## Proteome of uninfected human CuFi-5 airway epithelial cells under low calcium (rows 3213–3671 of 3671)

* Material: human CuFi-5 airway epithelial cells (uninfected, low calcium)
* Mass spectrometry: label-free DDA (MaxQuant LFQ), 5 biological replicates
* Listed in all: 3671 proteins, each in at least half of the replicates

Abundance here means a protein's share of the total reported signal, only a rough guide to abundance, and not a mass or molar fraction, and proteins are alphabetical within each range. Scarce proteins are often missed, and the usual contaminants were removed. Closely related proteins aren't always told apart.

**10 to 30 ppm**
gene	protein
A0A1W2PRB8	Cofactor required for Sp1 transcriptional activation subunit 6
ABCB8	Mitochondrial potassium channel ATP-binding subunit
ABCF3	ATP-binding cassette sub-family F member 3
ABT1	Activator of basal transcription 1
ACADSB	Short/branched chain specific acyl-CoA dehydrogenase, mitochondrial
ACBD5	Acyl-CoA-binding domain-containing protein 5
ACSF3	Malonate--CoA ligase ACSF3, mitochondrial
ACSS1	Acetyl-coenzyme A synthetase 2-like, mitochondrial
AFF4	AF4/FMR2 family member 4
AGPAT1	1-acyl-sn-glycerol-3-phosphate acyltransferase alpha
AGPAT5	1-acyl-sn-glycerol-3-phosphate acyltransferase epsilon
AKR1C3	Aldo-keto reductase family 1 member C3
AKT2	RAC-beta serine/threonine-protein kinase
ALDH6A1	Methylmalonate-semialdehyde/malonate-semialdehyde dehydrogenase [acylating], mitochondrial
ALG11	GDP-Man:Man(3)GlcNAc(2)-PP-Dol alpha-1,2-mannosyltransferase
ANAPC1	Anaphase-promoting complex subunit 1
ANAPC5	Anaphase-promoting complex subunit 5
ANKHD1	Ankyrin repeat and KH domain-containing protein 1
ARFGAP3	ADP-ribosylation factor GTPase-activating protein 3
ARFIP2	Arfaptin-2
ARHGEF2	Rho guanine nucleotide exchange factor 2
ARID2	AT-rich interactive domain-containing protein 2
ARMCX2	Armadillo repeat-containing X-linked protein 2
ATAD2	ATPase family AAA domain-containing protein 2
ATG7	Ubiquitin-like modifier-activating enzyme ATG7
ATP6V0A2	V-type proton ATPase 116 kDa subunit a 2
ATRN	Attractin
ATXN2	Ataxin-2
B3GLCT	Beta-1,3-glucosyltransferase
BAG5	BAG family molecular chaperone regulator 5
BCAM	Basal cell adhesion molecule
BCAT1	Branched-chain-amino-acid aminotransferase, cytosolic
BET1L	BET1-like protein
BID	BH3-interacting domain death agonist
BNIP1	Vesicle transport protein SEC20
BPTF	Nucleosome-remodeling factor subunit BPTF
BRCC3	Lys-63-specific deubiquitinase BRCC36
BRD3	Bromodomain-containing protein 3
BROX	BRO1 domain-containing protein BROX
BUD23	18S rRNA (guanine-N(7))-methyltransferase
C5orf24	UPF0461 protein C5orf24
CA12	Carbonic anhydrase 12
CASP1	Caspase-1
CBLL1	E3 ubiquitin-protein ligase Hakai
CCDC12	Coiled-coil domain-containing protein 12
CCNL1	Cyclin-L1
CCNYL1	Cyclin-Y-like protein 1
CD320	CD320 antigen
CD55	Complement decay-accelerating factor
CDC123	Translation initiation factor eIF2 assembly protein
CDCA2	Cell division cycle-associated protein 2
CDK13	Cyclin-dependent kinase 13
CEP43	Centrosomal protein 43
CERT1	Ceramide transfer protein
CHMP1A	Charged multivesicular body protein 1a
CHST3	Carbohydrate sulfotransferase 3
CIZ1	Cip1-interacting zinc finger protein
CLCN7	H(+)/Cl(-) exchange transporter 7
CLN5	Bis(monoacylglycero)phosphate synthase CLN5
CNOT10	CCR4-NOT transcription complex subunit 10
CNPY4	Protein canopy homolog 4
COG1	Conserved oligomeric Golgi complex subunit 1
COMMD9	COMM domain-containing protein 9
COPG2	Coatomer subunit gamma-2
COQ9	Ubiquinone biosynthesis protein COQ9, mitochondrial
CUL5	Cullin-5
CWC22	Pre-mRNA-splicing factor CWC22 homolog
CXXC1	CXXC-type zinc finger protein 1
DAPK3	Death-associated protein kinase 3
DCTD	Deoxycytidylate deaminase
DCTPP1	dCTP pyrophosphatase 1
DCUN1D1	DCN1-like protein 1
DCUN1D5	DCN1-like protein 5
DDI2	Protein DDI1 homolog 2
DDR1	Epithelial discoidin domain-containing receptor 1
DDX28	Probable ATP-dependent RNA helicase DDX28
DDX31	ATP-dependent DNA helicase DDX31
DDX3Y	ATP-dependent RNA helicase DDX3Y
DDX60	Probable ATP-dependent RNA helicase DDX60
DERA	Deoxyribose-phosphate aldolase
DGAT1	Diacylglycerol O-acyltransferase 1
DHX38	Pre-mRNA-splicing factor ATP-dependent RNA helicase PRP16
DHX8	ATP-dependent RNA helicase DHX8
DIP2B	Disco-interacting protein 2 homolog B
DIPK2A	Divergent protein kinase domain 2A
DKK1	Dickkopf-related protein 1
DNAAF5	Dynein axonemal assembly factor 5
DNAJB2	DnaJ homolog subfamily B member 2
DNAJC17	DnaJ homolog subfamily C member 17
DNAJC2	DnaJ homolog subfamily C member 2
DNTTIP1	Deoxynucleotidyltransferase terminal-interacting protein 1
DOCK7	Dedicator of cytokinesis protein 7
DUSP3	Dual specificity protein phosphatase 3
ECT2	Protein ECT2
EED	Polycomb protein EED
EFNB2	Ephrin-B2
EHMT2	Histone-lysine N-methyltransferase EHMT2
EIF2B3	Translation initiation factor eIF2B subunit gamma
EIF4E2	Eukaryotic translation initiation factor 4E type 2
EIF4G3	Eukaryotic translation initiation factor 4 gamma 3
ENOPH1	Enolase-phosphatase E1
EPB41L5	Band 4.1-like protein 5
EPS15L1	Epidermal growth factor receptor substrate 15-like 1
ETFDH	Electron transfer flavoprotein-ubiquinone oxidoreductase, mitochondrial
EXD2	Exonuclease 3'-5' domain-containing protein 2
EXOC1	Exocyst complex component 1
EXOG	Nuclease EXOG, mitochondrial
FAF1	FAS-associated factor 1
FAM114A2	Protein FAM114A2
FANCD2	Fanconi anemia group D2 protein
FBN2	Fibrillin-2
FCF1	rRNA-processing protein FCF1 homolog
FKBP14	Peptidyl-prolyl cis-trans isomerase FKBP14
FKBP7	Peptidyl-prolyl cis-trans isomerase FKBP7
FLAD1	FAD synthase
FMR1	Fragile X messenger ribonucleoprotein 1
FNTA	Protein farnesyltransferase/geranylgeranyltransferase type-1 subunit alpha
GAK	Cyclin-G-associated kinase
GALNS	N-acetylgalactosamine-6-sulfatase
GALNT10	Polypeptide N-acetylgalactosaminyltransferase 10
GALNT14	Polypeptide N-acetylgalactosaminyltransferase 14
GALNT6	Polypeptide N-acetylgalactosaminyltransferase 6
GAPVD1	GTPase-activating protein and VPS9 domain-containing protein 1
GET4	Golgi to ER traffic protein 4 homolog
GID8	Glucose-induced degradation protein 8 homolog
GNPAT	Dihydroxyacetone phosphate acyltransferase
GOLGA7	Golgin subfamily A member 7
GOPC	Golgi-associated PDZ and coiled-coil motif-containing protein
GPRIN1	G protein-regulated inducer of neurite outgrowth 1
GRB2	Growth factor receptor-bound protein 2
GRPEL2	GrpE protein homolog 2, mitochondrial
GSTZ1	Maleylacetoacetate isomerase
GTF2H2C/GTF2H2	General transcription factor IIH subunit 2-like protein
GTPBP6	Putative GTP-binding protein 6
GUF1	Translation factor GUF1, mitochondrial
GYG1	Glycogenin-1
HACL1	2-hydroxyacyl-CoA lyase 1
HELZ2	3'-5' exoribonuclease HELZ2
HMBS	Porphobilinogen deaminase
HMGN5	High mobility group nucleosome-binding domain-containing protein 5
HPDL	4-hydroxyphenylpyruvate dioxygenase-like protein
HSD17B11	Estradiol 17-beta-dehydrogenase 11
HSD17B8	(3R)-3-hydroxyacyl-CoA dehydrogenase
HSPG2	Basement membrane-specific heparan sulfate proteoglycan core protein
ILKAP	Integrin-linked kinase-associated serine/threonine phosphatase 2C
IMPA1	Inositol monophosphatase 1
INTS10	Integrator complex subunit 10
INTS12	Integrator complex subunit 12
INTS14	Integrator complex subunit 14
INTS2	Integrator complex subunit 2
INTS5	Integrator complex subunit 5
INTS6	Integrator complex subunit 6
INTS9	Integrator complex subunit 9
IPO11	Importin-11
IQGAP3	Ras GTPase-activating-like protein IQGAP3
IRGQ	Immunity-related GTPase family Q protein
ITCH	E3 ubiquitin-protein ligase Itchy homolog
ITPRID2	Protein ITPRID2
KANK2	KN motif and ankyrin repeat domain-containing protein 2
KCNJ15	ATP-sensitive inward rectifier potassium channel 15
KDM3B	Lysine-specific demethylase 3B
KIAA1217	Sickle tail protein homolog
KIDINS220	Kinase D-interacting substrate of 220 kDa
KIF11	Kinesin-like protein KIF11
KIF14	Kinesin-like protein KIF14
KIF4A/KIF4B	Chromosome-associated kinesin KIF4A
KRI1	Protein KRI1 homolog
LARP4	La-related protein 4
LARP4B	La-related protein 4B
LGALS8	Galectin-8
LIG3	DNA ligase 3
LONP2	Lon protease homolog 2, peroxisomal
LRBA	Lipopolysaccharide-responsive and beige-like anchor protein
LRRC8D	Volume-regulated anion channel subunit LRRC8D
LTBP1	Latent-transforming growth factor beta-binding protein 1
MACROD1	ADP-ribose glycohydrolase MACROD1
MANBA	Beta-mannosidase
MAP2K3	Dual specificity mitogen-activated protein kinase kinase 3
MCL1	Induced myeloid leukemia cell differentiation protein Mcl-1
ME1	NADP-dependent malic enzyme
MED1	Mediator of RNA polymerase II transcription subunit 1
MED15	Mediator of RNA polymerase II transcription subunit 15
MED16	Mediator of RNA polymerase II transcription subunit 16
MED19	Mediator of RNA polymerase II transcription subunit 19
MED24	Mediator of RNA polymerase II transcription subunit 24
MEMO1	Protein MEMO1
MEPCE	7SK snRNA methylphosphate capping enzyme
METTL15	12S rRNA N(4)-cytidine methyltransferase METTL15
MGMT	Methylated-DNA--protein-cysteine methyltransferase
MNAT1	CDK-activating kinase assembly factor MAT1
MRC2	C-type mannose receptor 2
MRPL51	Large ribosomal subunit protein mL51
MTERF3	Transcription termination factor 3, mitochondrial
MTX3	Metaxin-3
MYD88	Myeloid differentiation primary response protein MyD88
MYO5A	Unconventional myosin-Va
MYO6	Unconventional myosin-VI
NACC1	Nucleus accumbens-associated protein 1
NCAPD3	Condensin-2 complex subunit D3
NDE1	Nuclear distribution protein nudE homolog 1
NEDD4L	E3 ubiquitin-protein ligase NEDD4-like
NEFH	Neurofilament heavy polypeptide
NELFA	Negative elongation factor A
NELFE	Negative elongation factor E
NFKB1	Nuclear factor NF-kappa-B p105 subunit
NFYA	Nuclear transcription factor Y subunit alpha
NME4	Nucleoside diphosphate kinase, mitochondrial
NOL8	Nucleolar protein 8
NOM1	Nucleolar MIF4G domain-containing protein 1
NOTCH2	Neurogenic locus notch homolog protein 2
NRDC	Nardilysin
NSMCE4A	Non-structural maintenance of chromosomes element 4 homolog A
NSUN4	5-cytosine rRNA methyltransferase NSUN4
NT5DC1	5'-nucleotidase domain-containing protein 1
NTPCR	Cancer-related nucleoside-triphosphatase
NUBP2	Cytosolic Fe-S cluster assembly factor NUBP2
NUDT16L1	Tudor-interacting repair regulator protein
NUDT9	ADP-ribose pyrophosphatase, mitochondrial
NUSAP1	Nucleolar and spindle-associated protein 1
NXT1/NXT2	NTF2-related export protein 1
OGFR	Opioid growth factor receptor
ORC2	Origin recognition complex subunit 2
ORC5	Origin recognition complex subunit 5
OSBPL10	Oxysterol-binding protein-related protein 10
PAPOLA	Poly(A) polymerase alpha
PARP14	Protein mono-ADP-ribosyltransferase PARP14
PAXBP1	PAX3- and PAX7-binding protein 1
PCCB	Propionyl-CoA carboxylase beta chain, mitochondrial
PCID2	PCI domain-containing protein 2
PDCD4	Programmed cell death protein 4
PDCL3	Phosducin-like protein 3
PDK1	[Pyruvate dehydrogenase (acetyl-transferring)] kinase isozyme 1, mitochondrial
PDZD8	PDZ domain-containing protein 8
PEF1	Peflin
PEPD	Xaa-Pro dipeptidase
PGP	Glycerol-3-phosphate phosphatase
PHF14	PHD finger protein 14
PIGG	GPI ethanolamine phosphate transferase 2, catalytic subunit
PIK3C2A	Phosphatidylinositol 4-phosphate 3-kinase C2 domain-containing subunit alpha
PIK3C3	Phosphatidylinositol 3-kinase catalytic subunit type 3
PKP4	Plakophilin-4
PLAU	Urokinase-type plasminogen activator
PLCB3	1-phosphatidylinositol 4,5-bisphosphate phosphodiesterase beta-3
PLCG1	1-phosphatidylinositol 4,5-bisphosphate phosphodiesterase gamma-1
PLPP1	Phospholipid phosphatase 1
PNKP	Bifunctional polynucleotide phosphatase/kinase
POLR2I	DNA-directed RNA polymerase II subunit RPB9
POP4	Ribonuclease P protein subunit p29
PORCN	Protein-serine O-palmitoleoyltransferase porcupine
PPDPF	Pancreatic progenitor cell differentiation and proliferation factor
PPFIA1	Liprin-alpha-1
PPP1R7	Protein phosphatase 1 regulatory subunit 7
PPP1R8	Nuclear inhibitor of protein phosphatase 1
PPP2R5E	Serine/threonine-protein phosphatase 2A 56 kDa regulatory subunit epsilon isoform
PPP4R1	Serine/threonine-protein phosphatase 4 regulatory subunit 1
PPP4R2	Serine/threonine-protein phosphatase 4 regulatory subunit 2
PPP6C	Serine/threonine-protein phosphatase 6 catalytic subunit
PPP6R3	Serine/threonine-protein phosphatase 6 regulatory subunit 3
PRIM2	DNA primase large subunit
PRKAA1	5'-AMP-activated protein kinase catalytic subunit alpha-1
PRKAG1	5'-AMP-activated protein kinase subunit gamma-1
PRKCD	Protein kinase C delta type
PRKCI	Protein kinase C iota type
PRKRA	Interferon-inducible double-stranded RNA-dependent protein kinase activator A
PRRC2A	Protein PRRC2A
PSEN1	Presenilin-1
PSME4	Proteasome activator complex subunit 4
PTGS2	Prostaglandin G/H synthase 2
PTPMT1	Phosphatidylglycerophosphatase and protein-tyrosine phosphatase 1
PTPN9	Tyrosine-protein phosphatase non-receptor type 9
PTPRA	Receptor-type tyrosine-protein phosphatase alpha
PYCARD	Apoptosis-associated speck-like protein containing a CARD
QPCTL	Glutaminyl-peptide cyclotransferase-like protein
RAB3GAP1	Rab3 GTPase-activating protein catalytic subunit
RAB9A	Ras-related protein Rab-9A
RAD23A	UV excision repair protein RAD23 homolog A
RAMACL/RAMAC	RNA guanine-N7 methyltransferase-activating subunit-like protein
RANBP3	Ran-binding protein 3
RASA1	Ras GTPase-activating protein 1
RBIS	Ribosomal biogenesis factor
RBM12B	RNA-binding protein 12B
RBM6	RNA-binding protein 6
RETREG2	Reticulophagy regulator 2
RFX1	MHC class II regulatory factor RFX1
RHOT1	Mitochondrial Rho GTPase 1
RIGI	Antiviral innate immune response receptor RIG-I
RINT1	RAD50-interacting protein 1
RNF213	E3 ubiquitin-protein ligase RNF213
ROCK1	Rho-associated protein kinase 1
ROCK2	Rho-associated protein kinase 2
RPP25	Ribonuclease P protein subunit p25
RPP38	Ribonuclease P protein subunit p38
RPRD1A	Regulation of nuclear pre-mRNA domain-containing protein 1A
RTCA	RNA 3'-terminal phosphate cyclase
RTKN	Rhotekin
SAAL1	Protein SAAL1
SAP30BP	SAP30-binding protein
SARG	Specifically androgen-regulated gene protein
SCFD2	Sec1 family domain-containing protein 2
SDHAF2	Succinate dehydrogenase assembly factor 2, mitochondrial
SEC16A	Protein transport protein Sec16A
SEC24A	Protein transport protein Sec24A
SERPINB1	Leukocyte elastase inhibitor
SERPINB8	Serpin B8
SETD3	Actin-histidine N-methyltransferase
SFXN4	Sideroflexin-4
SH3BP4	SH3 domain-binding protein 4
SIPA1L1	Signal-induced proliferation-associated 1-like protein 1
SKIC3	Superkiller complex protein 3
SLC15A4	Solute carrier family 15 member 4
SLC2A6	Solute carrier family 2, facilitated glucose transporter member 6
SLC30A9	Proton-coupled zinc antiporter SLC30A9, mitochondrial
SLC37A2	Glucose-6-phosphate exchanger SLC37A2
SLC39A6	Zinc transporter ZIP6
SLC4A1AP	Kanadaptin
SMARCAD1	SWI/SNF-related matrix-associated actin-dependent regulator of chromatin subfamily A containing DEAD/H box 1
SNX9	Sorting nexin-9
SOX15	Transcription factor SOX-15
SPART	Spartin
SPATS2	Spermatogenesis-associated serine-rich protein 2
SPECC1	Cytospin-B
SPR	Sepiapterin reductase
SRFBP1	Serum response factor-binding protein 1
STAG1	Cohesin subunit SA-1
STAG3	Cohesin subunit SA-3
STAM2	Signal transducing adapter molecule 2
STAT6	Signal transducer and activator of transcription 6
STIM2	Stromal interaction molecule 2
STK26	Serine/threonine-protein kinase 26
STRN4	Striatin-4
STX10	Syntaxin-10
STXBP2	Syntaxin-binding protein 2
SUZ12	Polycomb protein SUZ12
SYVN1	E3 ubiquitin-protein ligase synoviolin
TACC1	Transforming acidic coiled-coil-containing protein 1
TAF6	Transcription initiation factor TFIID subunit 6
TANC2	Protein TANC2
TBC1D2	TBC1 domain family member 2A
TCF20	Transcription factor 20
TCF25	Ribosome quality control complex subunit TCF25
TEAD1	Transcriptional enhancer factor TEF-1
TENT4B	Terminal nucleotidyltransferase 4B
TERF2IP	Telomeric repeat-binding factor 2-interacting protein 1
TEX2	Testis-expressed protein 2
TFCP2	Alpha-globin transcription factor CP2
TGFB1	Transforming growth factor beta-1 proprotein
TGFBR1	TGF-beta receptor type-1
THOP1	Thimet oligopeptidase
THYN1	Thymocyte nuclear protein 1
TIMM21	Mitochondrial import inner membrane translocase subunit Tim21
TK1	Thymidine kinase, cytosolic
TMEM126B	Complex I assembly factor TMEM126B, mitochondrial
TMEM223	Transmembrane protein 223
TNFRSF10A	Tumor necrosis factor receptor superfamily member 10A
TNPO3	Transportin-3
TOM1	Target of Myb1 membrane trafficking protein
TOR3A	Torsin-3A
TOR4A	Torsin-4A
TP53RK	EKC/KEOPS complex subunit TP53RK
TPCN1	Two pore channel protein 1
TPRKB	EKC/KEOPS complex subunit TPRKB
TRIM14	Tripartite motif-containing protein 14
TRIM22	E3 ubiquitin-protein ligase TRIM22
TRIO	Triple functional domain protein
TRIP10	Cdc42-interacting protein 4
TRMT1	tRNA (guanine(26)-N(2))-dimethyltransferase
TRMT61A	tRNA (adenine(58)-N(1))-methyltransferase catalytic subunit TRMT61A
TRNT1	CCA tRNA nucleotidyltransferase 1, mitochondrial
TTC19	Tetratricopeptide repeat protein 19, mitochondrial
TTI1	TELO2-interacting protein 1 homolog
TTYH3	Protein tweety homolog 3
TUBGCP2	Gamma-tubulin complex component 2
UBE2H	Ubiquitin-conjugating enzyme E2 H
UBE2L6	Ubiquitin/ISG15-conjugating enzyme E2 L6
UBE2S	Ubiquitin-conjugating enzyme E2 S
UBL4A	Ubiquitin-like protein 4A
UGGT2	UDP-glucose:glycoprotein glucosyltransferase 2
UNC93B1	Protein unc-93 homolog B1
USP15	Ubiquitin carboxyl-terminal hydrolase 15
USP33	Ubiquitin carboxyl-terminal hydrolase 33
UTP25	U3 small nucleolar RNA-associated protein 25 homolog
UXS1	UDP-glucuronic acid decarboxylase 1
VPS36	Vacuolar protein-sorting-associated protein 36
WASHC2C/WASHC2A	WASH complex subunit 2C
WASHC4	WASH complex subunit 4
WDR11	WD repeat-containing protein 11
WDR89	WD repeat-containing protein 89
XPO5	Exportin-5
XPO7	Exportin-7
XXYLT1	Xyloside xylosyltransferase 1
ZC3H13	Zinc finger CCCH domain-containing protein 13
ZC3H8	Zinc finger CCCH domain-containing protein 8
ZDHHC5	Palmitoyltransferase ZDHHC5
ZGPAT	Zinc finger CCCH-type with G patch domain-containing protein
ZMYM2	Zinc finger MYM-type protein 2
ZMYND11	Zinc finger MYND domain-containing protein 11
ZNF217	Zinc finger protein 217
ZNF346	Zinc finger protein 346
ZNF384	Zinc finger protein 384
ZNF598	E3 ubiquitin-protein ligase ZNF598
ZPR1	Zinc finger protein ZPR1

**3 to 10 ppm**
gene name	name
AAR2	Protein AAR2 homolog
AASS	Alpha-aminoadipic semialdehyde synthase, mitochondrial
ABAT	4-aminobutyrate aminotransferase, mitochondrial
AFG2A	ATPase family gene 2 protein homolog A
AKAP13	A-kinase anchor protein 13
ALKBH5	RNA demethylase ALKBH5
ARB2A	Cotranscriptional regulator ARB2A
ARMCX1	Armadillo repeat-containing X-linked protein 1
ARSB	Arylsulfatase B
ATG4B	Cysteine protease ATG4B
BUD13	BUD13 homolog
C19orf25	UPF0449 protein C19orf25
CAMSAP2	Calmodulin-regulated spectrin-associated protein 2
CENPC	Centromere protein C
CLASP2	CLIP-associating protein 2
CLN8	Protein CLN8
DNAJC16	DnaJ homolog subfamily C member 16
DTNB	Dystrobrevin beta
ENTPD6	nucleoside diphosphate phosphatase
FOCAD	Focadhesin
GPATCH8	G patch domain-containing protein 8
GTF2E1	General transcription factor IIE subunit 1
GXYLT1	Glucoside xylosyltransferase 1
IAH1	Isoamyl acetate-hydrolyzing esterase 1 homolog
IFIH1	Interferon-induced helicase C domain-containing protein 1
KIF20B	Kinesin-like protein KIF20B
MAX	Protein max
MED12	Mediator of RNA polymerase II transcription subunit 12
MED8	Mediator of RNA polymerase II transcription subunit 8
METTL1	tRNA (guanine-N(7)-)-methyltransferase
MFSD6	Major facilitator superfamily domain-containing protein 6
MICAL1	[F-actin]-monooxygenase MICAL1
MYO19	Unconventional myosin-XIX
NT5C2	Cytosolic purine 5'-nucleotidase
PHLDB1	Pleckstrin homology-like domain family B member 1
PI4KA	Phosphatidylinositol 4-kinase alpha
PLEKHA1	Pleckstrin homology domain-containing family A member 1
PRPSAP2	Phosphoribosyl pyrophosphate synthase-associated protein 2
RIN1	Ras and Rab interactor 1
RING1	E3 ubiquitin-protein ligase RING1
SELENOO	Protein adenylyltransferase SelO, mitochondrial
SMG1	Serine/threonine-protein kinase SMG1
ST14	Suppressor of tumorigenicity 14 protein
STK3	Serine/threonine-protein kinase 3
TBCE	Tubulin-specific chaperone E
TBP/TBPL2	TATA-box-binding protein
TGFB1I1	Transforming growth factor beta-1-induced transcript 1 protein
THAP11	THAP domain-containing protein 11
THSD4	Thrombospondin type-1 domain-containing protein 4
TPST1	Protein-tyrosine sulfotransferase 1
TRIM24	Transcription intermediary factor 1-alpha
TTK	Dual specificity protein kinase TTK
VAT1L	Synaptic vesicle membrane protein VAT-1 homolog-like
VPS13A	Intermembrane lipid transfer protein VPS13A
WASL	Actin nucleation-promoting factor WASL
ZC3H7B	Zinc finger CCCH domain-containing protein 7B

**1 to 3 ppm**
gene	description
FAM76B	Protein FAM76B
TCEAL4	Transcription elongation factor A protein-like 4